HexCer 44:1;O3

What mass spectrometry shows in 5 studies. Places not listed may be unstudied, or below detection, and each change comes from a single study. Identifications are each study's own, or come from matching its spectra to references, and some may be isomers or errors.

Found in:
tongue (Homo sapiens)	1 study
eye (Mus musculus)	1 study
small intestine (Mus musculus)	1 study
liver (Mus musculus)	1 study
hippocampus (Rattus norvegicus)	1 study

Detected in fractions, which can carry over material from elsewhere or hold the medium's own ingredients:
skeletal muscle, mitochondria (Mus musculus)	1 study